**ddl, D-alanine--D-alanine ligase in Akkermansia muciniphila**

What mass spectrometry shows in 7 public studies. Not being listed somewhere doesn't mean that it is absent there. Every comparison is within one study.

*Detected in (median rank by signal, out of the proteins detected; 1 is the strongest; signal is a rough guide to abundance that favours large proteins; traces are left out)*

  cultured cells	#400 of 1300 (5 studies, 300 to 720)

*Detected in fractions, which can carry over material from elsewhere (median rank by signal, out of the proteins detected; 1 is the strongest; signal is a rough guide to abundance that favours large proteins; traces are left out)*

  cultured cells, EV-free supernatant	#290 of 1000 (1 study)

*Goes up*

  added Akkermansia muciniphila vs Bacteroides caecimuris alone, in control mice, in feces of gnotobiotic mice colonized with Bacteroides caecimuris: quantified only in wild type, +Akkermansia (n=6)

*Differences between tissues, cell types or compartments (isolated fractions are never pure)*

  extracellular vesicles vs EV-free supernatant, in secreted fractions of Akkermansia muciniphila culture medium: 3.9-fold lower (n=3)